== psmb5, Proteasome subunit beta, Danio rerio ==

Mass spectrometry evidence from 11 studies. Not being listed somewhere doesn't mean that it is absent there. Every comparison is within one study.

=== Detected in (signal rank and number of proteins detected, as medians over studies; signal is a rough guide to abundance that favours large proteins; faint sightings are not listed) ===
- larval trunk: rank 550 of 5700 (1 study)
- PAC2 cells: rank 680 of 6400 (1 study)
- sperm: rank 590 of 4700 (1 study)
- larva: rank 550 of 3700 (2 studies, 400 to 700)
- atrium: rank 860 of 5300 (1 study)
- ventricle: rank 910 of 5000 (1 study)
- liver: rank 1200 of 5200 (1 study)
- endothelial cells: rank 810 of 2000 (1 study)
- embryo: rank 950 of 1500 (1 study)
- eye: rank 1300 of 2700 (1 study)

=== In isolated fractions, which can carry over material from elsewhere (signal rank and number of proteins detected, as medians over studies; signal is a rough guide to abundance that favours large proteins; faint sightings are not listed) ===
- lens, cortex: rank 300 of 1600 (1 study)
- lens, nucleus: rank 370 of 1500 (1 study)

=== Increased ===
- bbs1 knockout vs wild type, in whole eyes of adult zebrafish: 1.8-fold (n=4)